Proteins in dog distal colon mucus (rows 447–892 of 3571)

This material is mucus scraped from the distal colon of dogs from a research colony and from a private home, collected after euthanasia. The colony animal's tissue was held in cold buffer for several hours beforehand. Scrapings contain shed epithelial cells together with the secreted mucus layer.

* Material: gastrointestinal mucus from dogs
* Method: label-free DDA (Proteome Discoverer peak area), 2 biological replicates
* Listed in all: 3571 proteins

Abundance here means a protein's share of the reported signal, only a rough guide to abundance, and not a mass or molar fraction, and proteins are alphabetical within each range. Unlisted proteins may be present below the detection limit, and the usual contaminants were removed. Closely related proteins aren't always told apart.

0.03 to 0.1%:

| Gene or accession | Description |
| --- | --- |
| A0A5F4C6D8 | GTP-binding nuclear protein Ran |
| CKB | Creatine kinase B-type |
| ERLIN2 | ER lipid raft associated 2 |
| ESD | S-formylglutathione hydrolase |
| HPGD | 15-hydroxyprostaglandin dehydrogenase |
| NDUFA2 | NADH dehydrogenase [ubiquinone] 1 alpha subcomplex subunit 2 |
| PHB2 | Prohibitin |
| RPL13 | 60S ribosomal protein L13 |
| SCGB1A1 | Secretoglobin family 1A member 1 |

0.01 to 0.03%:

| Gene name | Protein name |
| --- | --- |
| A0A5F4BUH3 | Uncharacterized protein |
| A0A5F4C461 | S5 DRBM domain-containing protein |
| A0A5F4C493 | Ig-like domain-containing protein |
| A0A5F4C4S8 | Gp_dh_C domain-containing protein |
| A0A5F4C4Z4 | Uncharacterized protein |
| A0A5F4C9T4 | S5 DRBM domain-containing protein |
| A0A5F4CVK3 | PNP_UDP_1 domain-containing protein |
| A0A5F4CVW0 | OxoGdeHyase_C domain-containing protein |
| A0A5F4CXR9 | Uncharacterized protein |
| A0A5F4D1J7 | Uncharacterized protein |
| A0A5F4D4E1 | Uncharacterized protein |
| A0A5F4D5I3 | Ig-like domain-containing protein |
| A0A5F4D6N0 | IF rod domain-containing protein |
| A0A5F4D7M2 | Dolichyl-diphosphooligosaccharide--protein glycosyltransferase subunit DAD1 |
| A0A5F4D8J3 | PDZ domain-containing protein |
| A0A5F4DCP5 | Uncharacterized protein |
| A0A5F4DCY9 | Ig-like domain-containing protein |
| A0A5F4DFV2 | J domain-containing protein |
| A0A5K1U997 | Ribosomal_L14e domain-containing protein |
| A1BG | Alpha-1-B glycoprotein |
| ABAT | 4-aminobutyrate aminotransferase |
| ABCC3 | ATP binding cassette subfamily C member 3 |
| ACAA1 | Acetyl-CoA acyltransferase 1 |
| ACAT2 | Acetyl-CoA acetyltransferase 2 |
| ACE2 | Angiotensin-converting enzyme |
| ACLY | ATP-citrate synthase |
| ACTR1A | Alpha-centractin |
| AGPAT1 | 1-acyl-sn-glycerol-3-phosphate acyltransferase |
| AGPAT2 | 1-acyl-sn-glycerol-3-phosphate acyltransferase |
| AIMP1 | Aminoacyl tRNA synthetase complex interacting multifunctional protein 1 |
| AKR1B1 | Uncharacterized protein |
| ALDH1A2 | Aldedh domain-containing protein |
| ALDH1A3 | Aldehyde dehydrogenase 1 family member A3 |
| ALDH4A1 | Multifunctional fusion protein |
| ALDH5A1 | Succinate-semialdehyde dehydrogenase |
| ALDH6A1 | Aldehyde dehydrogenase 6 family member A1 |
| ALDH9A1 | Aldehyde dehydrogenase 9 family member A1 |
| ANXA13 | Annexin |
| ANXA5 | Annexin |
| ANXA6 | Annexin |
| AP1B1 | AP complex subunit beta |
| AP2B1 | AP complex subunit beta |
| APBB1 | Amyloid beta precursor protein binding family B member 1 |
| APMAP | Adipocyte plasma membrane associated protein |
| APRT | Adenine phosphoribosyltransferase |
| ARCN1 | Coatomer subunit delta |
| ARF6 | ADP ribosylation factor 6 |
| ARHGAP1 | Cdc42 GTPase-activating protein |
| ARHGDIB | Rho GDP dissociation inhibitor beta |
| ARPC1B | Actin-related protein 2/3 complex subunit |
| ARPC3 | Actin-related protein 2/3 complex subunit 3 |
| ARPC5L | Actin-related protein 2/3 complex subunit 5 |
| ASAH1 | N-acylsphingosine amidohydrolase 1 |
| ATP2A1 | Calcium-transporting ATPase |
| ATP2A2 | Calcium-transporting ATPase |
| ATP2A3 | Calcium-transporting ATPase |
| ATP2B1 | Calcium-transporting ATPase |
| ATP5IF1 | ATP synthase inhibitory factor subunit 1 |
| BLMH | Bleomycin hydrolase |
| BLVRB | Biliverdin reductase B |
| CA2 | Carbonic anhydrase |
| CAMK2D | Calcium/calmodulin dependent protein kinase II delta |
| CAMK2G | Calcium/calmodulin dependent protein kinase II gamma |
| CAND1 | Cullin associated and neddylation dissociated 1 |
| CAPN1 | Calpain 1 |
| CAPN13 | Calpain 13 |
| CAPNS1 | Calpain small subunit 1 |
| CASP7 | Caspase 7 |
| CAST | Calpastatin |
| CAT | Catalase |
| CCT2 | Chaperonin containing TCP1 subunit 2 |
| CCT3 | T-complex protein 1 subunit gamma |
| CCT4 | T-complex protein 1 subunit delta |
| CCT5 | Chaperonin containing TCP1 subunit 5 |
| CCT6A | Chaperonin containing TCP1 subunit 6A |
| CCT7 | T-complex protein 1 subunit eta |
| CCT8 | Chaperonin containing TCP1 subunit 8 |
| CDC123 | Cell division cycle 123 |
| CES5A | Carboxylic ester hydrolase |
| CGN | Cingulin |
| CKMT2 | Creatine kinase, mitochondrial 2 |
| CLEC3B | C-type lectin domain family 3 member B |
| CLIC4 | Chloride intracellular channel protein |
| CLINT1 | Clathrin interactor 1 |
| COMT | Catechol O-methyltransferase |
| COPA | Coatomer subunit alpha |
| COPB1 | Coatomer subunit beta |
| COPB2 | Coatomer subunit beta' |
| COPE | Coatomer subunit epsilon |
| COPG1 | Coatomer subunit gamma |
| COPZ1 | Coatomer subunit zeta |
| CORO2A | Coronin |
| COTL1 | Coactosin like F-actin binding protein 1 |
| COX7A2L | Cytochrome c oxidase subunit 7A2 like |
| CPNE2 | Copine 2 |
| CPNE3 | Copine 3 |
| CPNE8 | Copine 8 |
| CPT1A | Uncharacterized protein |
| CPT2 | Carnitine palmitoyltransferase 2 |
| CRAT | Carnitine O-acetyltransferase |
| CSE1L | Chromosome segregation 1 like |
| CTNNB1 | Catenin beta-1 |
| CTSA | Carboxypeptidase |
| CTSD | Cathepsin D |
| CTTN | Cortactin |
| DARS1 | Aspartyl-tRNA synthetase |
| DCTN2 | Dynactin subunit 2 |
| DDOST | Dolichyl-diphosphooligosaccharide--protein glycosyltransferase 48 kDa subunit |
| DDTL | D-dopachrome tautomerase like |
| DDX17 | DEAD-box helicase 17 |
| DDX39B | Spliceosome RNA helicase DDX39B |
| DDX3X | DEAD-box helicase 3 X-linked |
| DDX5 | Uncharacterized protein |
| DHRS7 | Dehydrogenase/reductase 7 |
| DLAT | Acetyltransferase component of pyruvate dehydrogenase complex |
| DLD | Dihydrolipoyl dehydrogenase |
| DNM2 | Dynamin 2 |
| DNPEP | Aspartyl aminopeptidase |
| DPYSL2 | Dihydropyrimidinase like 2 |
| DSG2 | Desmoglein-3 |
| DSP | Desmoplakin |
| DYNC1H1 | Dynein cytoplasmic 1 heavy chain 1 |
| DYNLRB1 | Dynein light chain roadblock-type 1 |
| DYRK1B | Dual specificity tyrosine phosphorylation regulated kinase 1B |
| E2RJ54 | Uncharacterized protein |
| ECHDC2 | Enoyl-CoA hydratase domain containing 2 |
| ECI1 | Enoyl-CoA delta isomerase 1 |
| EFHD2 | EF-hand domain family member D2 |
| EHHADH | Enoyl-CoA hydratase and 3-hydroxyacyl CoA dehydrogenase |
| EIF5A | Eukaryotic translation initiation factor 5A |
| EIF6 | Eukaryotic translation initiation factor 6 |
| ELOC | Elongin C |
| ENPEP | Aminopeptidase |
| ENPP3 | Ectonucleotide pyrophosphatase/phosphodiesterase 3 |
| EPS8 | Epidermal growth factor receptor pathway substrate 8 |
| EPS8L2 | EPS8 like 2 |
| EPS8L3 | EPS8 like 3 |
| ERLIN1 | ER lipid raft associated 1 |
| ERP29 | Endoplasmic reticulum protein 29 |
| ERP44 | Endoplasmic reticulum protein 44 |
| ETFDH | Electron transfer flavoprotein-ubiquinone oxidoreductase |
| F1PNJ5 | ZnF_CDGSH domain-containing protein |
| F1PR84 | Mitogen-activated protein kinase |
| F1PX22 | ATP synthase subunit alpha |
| FAAH | Fatty acid amide hydrolase |
| FAM3D | Family with sequence similarity 3 member D |
| FASN | Fatty acid synthase |
| FAU | 40S ribosomal protein S30 |
| FGA | Fibrinogen alpha chain |
| FGG | Fibrinogen gamma chain |
| FIS1 | Mitochondrial fission 1 protein |
| FLNA | Filamin A |
| FLNC | Filamin C |
| FN1 | Fibronectin |
| FTH1 | Ferritin |
| GALE | UDP-glucose 4-epimerase |
| GALK1 | Galactokinase |
| GALK2 | Galactokinase 2 |
| GANAB | Glucosidase II alpha subunit |
| GDPD3 | Glycerophosphodiester phosphodiesterase domain containing 3 |
| GGH | Folate gamma-glutamyl hydrolase |
| GGT1 | Uncharacterized protein |
| GHITM | Growth hormone inducible transmembrane protein |
| GLOD4 | Glyoxalase domain containing 4 |
| GMFB | Glia maturation factor |
| GNA13 | G protein subunit alpha 13 |
| GNAI3 | G protein subunit alpha i3 |
| GNG12 | Guanine nucleotide-binding protein subunit gamma |
| GOT1 | Aspartate aminotransferase |
| GOT2 | Aspartate aminotransferase |
| GPD1L | Glycerol-3-phosphate dehydrogenase |
| GPD2 | Glycerol-3-phosphate dehydrogenase |
| GSTK1 | Glutathione S-transferase kappa |
| GUSB | Beta-glucuronidase |
| H3-3A | Histone H3 |
| HDGF | Heparin binding growth factor |
| HIBCH | 3-hydroxyisobutyryl-CoA hydrolase, mitochondrial |
| HINT2 | Histidine triad nucleotide binding protein 2 |
| HK1 | Hexokinase 1 |
| HMGCL | 3-hydroxy-3-methylglutaryl-CoA lyase |
| HNRNPA1 | Uncharacterized protein |
| HNRNPC | RRM domain-containing protein |
| HNRNPH2 | Heterogeneous nuclear ribonucleoprotein H2 |
| HNRNPL | Heterogeneous nuclear ribonucleoprotein L |
| HNRNPR | Heterogeneous nuclear ribonucleoprotein R |
| HNRNPUL2 | Uncharacterized protein |
| HSD11B2 | Hydroxysteroid 11-beta dehydrogenase 2 |
| HSPA4 | Heat shock 70 kDa protein 4 |
| HUWE1 | HECT, UBA and WWE domain containing E3 ubiquitin protein ligase 1 |
| HYOU1 | Hypoxia up-regulated 1 |
| IDH3A | Isocitrate dehydrogenase |
| IDH3G | Isocitrate dehydrogenase |
| IMPA1 | Inositol-1-monophosphatase |
| ITGA6 | Integrin subunit alpha 6 |
| ITGB1 | Integrin beta |
| ITGB4 | Integrin beta |
| ITSN2 | Intersectin 2 |
| J9JHW4 | Proteasome endopeptidase complex |
| J9NTI9 | 40S ribosomal protein S27 |
| J9NVM0 | L-lactate dehydrogenase |
| J9NZA6 | Uncharacterized protein |
| J9P3Q3 | UBIQUITIN_CONJUGAT_2 domain-containing protein |
| J9P4I5 | Nucleoside diphosphate kinase |
| J9P7Y9 | Uncharacterized protein |
| J9P9D9 | Nucleoside diphosphate kinase |
| J9P9X2 | Prohibitin |
| J9PAU6 | Uncharacterized protein |
| J9PB41 | Peroxiredoxin |
| J9PB83 | FABP domain-containing protein |
| KNG1 | Kininogen 1 |
| LASP1 | LIM and SH3 protein 1 |
| LDHB | L-lactate dehydrogenase |
| LETM1 | Leucine zipper and EF-hand containing transmembrane protein 1 |
| LGALS3 | Galectin |
| LGALS9 | Galectin |
| LIMA1 | LIM domain and actin binding 1 |
| LMAN2 | Vesicular integral-membrane protein VIP36 |
| LMNB1 | Lamin B1 |
| LOC100856533 | PKS_ER domain-containing protein |
| LOC474938 | Uncharacterized protein |
| LOC475521 | Peptidase S1 domain-containing protein |
| LOC477556 | Uncharacterized protein |
| LOC479668 | Haptoglobin |
| LOC479912 | Uncharacterized protein |
| LOC479922 | Alpha-amylase |
| LOC480491 | GTP:AMP phosphotransferase AK3, mitochondrial |
| LOC482600 | ATP synthase subunit d, mitochondrial |
| LOC491817 | Uncharacterized protein |
| LOC608055 | Uncharacterized protein |
| LOC610164 | Uncharacterized protein |
| LOC611915 | Uncharacterized protein |
| LRPPRC | Leucine rich pentatricopeptide repeat containing |
| LRRC59 | Leucine rich repeat containing 59 |
| LTF | Uncharacterized protein |
| LUM | Lumican |
| MACROH2A1 | Core histone macro-H2A |
| MAPK1 | Mitogen-activated protein kinase |
| MAPK3 | Mitogen-activated protein kinase |
| MAT2A | S-adenosylmethionine synthase |
| ME1 | Malic enzyme |
| MEP1B | Meprin A subunit |
| METTL7B | Methyltransferase like 7B |
| MIEN1 | Migration and invasion enhancer 1 |
| MLEC | Malectin |
| MPP1 | 55 kDa erythrocyte membrane protein |
| MTHFD1 | Methylenetetrahydrofolate dehydrogenase, cyclohydrolase and formyltetrahydrofolate synthetase 1 |
| MYH3 | Myosin heavy chain 3 |
| MYO1D | Unconventional myosin-Id |
| NAALADL1 | N-acetylated alpha-linked acidic dipeptidase like 1 |
| NACA | Nascent polypeptide associated complex subunit alpha 2 |
| NASP | Nuclear autoantigenic sperm protein |
| NCKAP1 | NCK associated protein 1 |
| NCL | Nucleolin |
| ND5 | NADH-ubiquinone oxidoreductase chain 5 |
| NDUFA10 | NADH dehydrogenase [ubiquinone] 1 alpha subcomplex subunit 10, mitochondrial |
| NDUFA12 | NADH dehydrogenase [ubiquinone] 1 alpha subcomplex subunit 12 |
| NDUFA13 | NADH:ubiquinone oxidoreductase subunit A13 |
| NDUFA5 | Uncharacterized protein |
| NDUFA9 | NADH:ubiquinone oxidoreductase subunit A9 |
| NDUFB11 | NADH:ubiquinone oxidoreductase subunit B11 |
| NDUFB3 | NADH:ubiquinone oxidoreductase subunit B3 |
| NDUFB4 | NADH:ubiquinone oxidoreductase subunit B4 |
| NDUFB6 | NADH:ubiquinone oxidoreductase subunit B6 |
| NDUFC2 | NADH dehydrogenase [ubiquinone] 1 subunit C2 |
| NDUFS2 | NADH:ubiquinone oxidoreductase core subunit S2 |
| NDUFS6 | NADH:ubiquinone oxidoreductase subunit S6 |
| NDUFS7 | NADH:ubiquinone oxidoreductase core subunit S7 |
| NDUFS8 | NADH:ubiquinone oxidoreductase core subunit S8 |
| NDUFV1 | NADH dehydrogenase [ubiquinone] flavoprotein 1, mitochondrial |
| NIBAN2 | Niban apoptosis regulator 2 |
| NIPSNAP2 | Nipsnap homolog 2 |
| NNT | Nicotinamide nucleotide transhydrogenase |
| NPEPPS | Aminopeptidase |
| NPM1 | Uncharacterized protein |
| OGDH | Transket_pyr domain-containing protein |
| OSTF1 | Osteoclast stimulating factor 1 |
| OXSR1 | Oxidative stress responsive kinase 1 |
| PABPC1 | Polyadenylate-binding protein |
| PARK7 | Parkinsonism associated deglycase |
| PCBP2 | Uncharacterized protein |
| PDCD6IP | Programmed cell death 6 interacting protein |
| PDXDC1 | Pyridoxal dependent decarboxylase domain containing 1 |
| PFKL | ATP-dependent 6-phosphofructokinase |
| PFKP | 6-phosphofructokinase |
| PGM1 | Phosphoglucomutase 1 |
| PGM2 | Phosphoglucomutase 2 |
| PGRMC1 | Progesterone receptor membrane component 1 |
| PITPNA | Phosphatidylinositol transfer protein alpha |
| PLIN3 | Perilipin |
| PPA2 | Uncharacterized protein |
| PPP1CA | Serine/threonine-protein phosphatase |
| PPP1CB | Serine/threonine-protein phosphatase |
| PPP1CC | Serine/threonine-protein phosphatase |
| PPP2CA | Serine/threonine-protein phosphatase |
| PPP2R1A | Protein phosphatase 2 scaffold subunit Aalpha |
| PRDX5 | Redoxin domain-containing protein |
| PRKAR2A | Protein kinase cAMP-dependent type II regulatory subunit alpha |
| PRKCSH | Protein kinase C substrate 80K-H |
| PSAP | Prosaposin |
| PSMA1 | Proteasome subunit alpha type |
| PSMA2 | Proteasome subunit alpha type |
| PSMA3 | Proteasome subunit alpha type |
| PSMA6 | Proteasome subunit alpha type |
| PSMA7 | Proteasome endopeptidase complex |
| PSMA8 | Proteasome subunit alpha type |
| PSMB1 | Proteasome subunit beta |
| PSMB10 | Proteasome subunit beta |
| PSMB2 | Proteasome subunit beta |
| PSMB3 | Proteasome subunit beta |
| PSMB4 | Proteasome subunit beta |
| PSMB7 | Proteasome subunit beta |
| PSMC3 | AAA domain-containing protein |
| PSMD1 | 26S proteasome non-ATPase regulatory subunit 1 |
| PSMD11 | Proteasome 26S subunit, non-ATPase 11 |
| PSME2 | Proteasome activator subunit 2 |
| PTBP1 | Polypyrimidine tract binding protein 1 |
| PTGR2 | Uncharacterized protein |
| PYCARD | PYD and CARD domain containing |
| PYGL | Alpha-1,4 glucan phosphorylase |
| PYGM | Alpha-1,4 glucan phosphorylase |
| RAB5B | RAB5B, member RAS oncogene family |
| RAB5C | Ras-related protein Rab-5C |
| RAC1 | Ras-related C3 botulinum toxin substrate 1 |
| RACK1 | Receptor for activated C kinase 1 |
| RAMP2 | Uncharacterized protein |
| RAP1A | RAP1A, member of RAS oncogene family |
| RAP1B | RAP1B, member of RAS oncogene family |
| RARS1 | Arginyl-tRNA synthetase |
| RBKS | Ribokinase |
| RETNLB | Uncharacterized protein |
| RHOA | Transforming protein RhoA |
| RHOC | Uncharacterized protein |
| RIDA | Reactive intermediate imine deaminase A homolog |
| RNH1 | Ribonuclease/angiogenin inhibitor 1 |
| RNPEP | Arginyl aminopeptidase |
| RPAP3 | RNA polymerase II associated protein 3 |
| RPIA | Uncharacterized protein |
| RPL10A | Ribosomal protein |
| RPL12 | 60S ribosomal protein L12 |
| RPL19 | Ribosomal protein L19 |
| RPL23 | 60S ribosomal protein L23 |
| RPL24 | Ribosomal protein L24 |
| RPL27 | 60S ribosomal protein L27 |
| RPL3 | Uncharacterized protein |
| RPL35A | Ribosomal protein L35a |
| RPL5 | Ribosomal protein L5 |
| RPL6 | 60S ribosomal protein L6 |
| RPL8 | Ribosomal protein L8 |
| RPS13 | Ribosomal protein S13 |
| RPS15A | Uncharacterized protein |
| RPS17 | 40S ribosomal protein S17 |
| RPS18 | 40S ribosomal protein S18 |
| RPS20 | Ribosomal_S10 domain-containing protein |
| RPS24 | 40S ribosomal protein S24 |
| RPS25 | 40S ribosomal protein S25 |
| RPS27L | 40S ribosomal protein S27 |
| RPS6 | 40S ribosomal protein S6 |
| RPS6KA1 | Ribosomal protein S6 kinase |
| RPS6KA3 | Non-specific serine/threonine protein kinase |
| RPS7 | 40S ribosomal protein S7 |
| RRAS | RAS related |
| RRAS2 | RAS related 2 |
| RRBP1 | Ribosome-binding protein 1 |
| RTN3 | Reticulon |
| SARS1 | Seryl-tRNA synthetase |
| SCP2 | Sterol carrier protein 2 |
| SDHA | Succinate dehydrogenase [ubiquinone] flavoprotein subunit, mitochondrial |
| SEC23A | Protein transport protein SEC23 |
| SEC23B | Protein transport protein SEC23 |
| SEC31A | SEC31 homolog A, COPII coat complex component |
| SEPTIN2 | Septin 2 |
| SEPTIN7 | Septin 7 |
| SERPINB5 | Serpin family B member 5 |
| SERPINC1 | Serpin family C member 1 |
| SET | Uncharacterized protein |
| SFPQ | Splicing factor proline and glutamine rich |
| SFTPD | Surfactant protein D |
| SFXN1 | Sidoreflexin |
| SLC25A1 | Solute carrier family 25 member 1 |
| SLC25A10 | Uncharacterized protein |
| SLC25A13 | Solute carrier family 25 member 13 |
| SLC2A5 | Solute carrier family 2 member 5 |
| SLC4A4 | Anion exchange protein |
| SLC5A1 | Solute carrier family 5 member 1 |
| SLC6A19 | Transporter |
| SMS | Spermine synthase |
| SND1 | Staphylococcal nuclease domain-containing protein |
| SNRPD3 | Small nuclear ribonucleoprotein Sm D3 |
| SOD2 | Superoxide dismutase |
| SORD | Sorbitol dehydrogenase |
| SPCS3 | Signal peptidase complex subunit 3 |
| SPTAN1 | Spectrin alpha, non-erythrocytic 1 |
| SPTBN1 | Spectrin beta chain |
| SRI | Sorcin |
| SRSF3 | Serine and arginine rich splicing factor 3 |
| SSR1 | Translocon-associated protein subunit alpha |
| SSR4 | Signal sequence receptor subunit 4 |
| SUB1 | SUB1 regulator of transcription |
| SUCLA2 | Succinate--CoA ligase |
| SULT1C4 | Sulfotransferase |
| SYNCRIP | Synaptotagmin binding cytoplasmic RNA interacting protein |
| TAX1BP3 | Tax1-binding protein 3 |
| TCP1 | T-complex 1 |
| TFG | Trafficking from ER to golgi regulator |
| TFPT | TCF3 fusion partner |
| TGOLN2 | Uncharacterized protein |
| TMEM132B | Acetoacetyl-CoA synthetase |
| TMOD2 | Tropomodulin 2 |
| TMPO | Thymopoietin |
| TOM1L1 | Target of myb1 like 1 membrane trafficking protein |
| TPD52 | Uncharacterized protein |
| TPMT | Thiopurine S-methyltransferase |
| TPT1 | Tumor protein, translationally-controlled 1 |
| TSTA3 | Tissue specific transplantation antigen P35B |
| TSTD3 | Thiosulfate sulfurtransferase like domain containing 3 |
| TTR | Transthyretin |
| TWF1 | Twinfilin actin binding protein 1 |
| TXN2 | Thioredoxin 2 |
| TXNDC5 | Thioredoxin domain containing 5 |
| TXNRD1 | Thioredoxin reductase 1 |
| U2AF2 | U2 snRNP auxiliary factor large subunit |
| UGGT1 | UDP-glucose glycoprotein glucosyltransferase 1 |
| UGP2 | UTP--glucose-1-phosphate uridylyltransferase |
| USH1C | USH1 protein network component harmonin |
| USP5 | Ubiquitin carboxyl-terminal hydrolase |
| VAPA | VAMP associated protein A |
| VAPB | VAMP associated protein B and C |
| VASP | Vasodilator-stimulated phosphoprotein |
| VAT1 | Vesicle amine transport 1 |
| VCL | Vinculin |
| VPS26A | VPS26, retromer complex component A |
| VPS29 | Vacuolar protein sorting-associated protein 29 |
| VPS35 | Vacuolar protein sorting-associated protein 35 |
| XDH | Xanthine dehydrogenase |
| YBX1 | Y-box binding protein 1 |
| YBX3 | Y-box binding protein 3 |
| ZNF407 | Zinc finger protein 407 |